B2RAH2 Sodium/hydrogen exchanger in Homo sapiens

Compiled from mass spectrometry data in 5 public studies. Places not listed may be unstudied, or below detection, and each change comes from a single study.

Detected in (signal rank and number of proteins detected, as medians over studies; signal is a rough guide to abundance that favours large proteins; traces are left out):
- blood platelets: #1400 of 4100 (1 study)
- coronary artery smooth muscle cells: #2300 of 3700 (2 studies, 2200 to 2300)
- craniopharyngioma: #2700 of 5300 (1 study)

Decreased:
- interferon gamma (M1 polarisation) vs M-CSF-only control, in surface proteins of human monocyte-derived macrophages differentiated in culture from CD14+ blood monocytes: 2.3-fold (n=2)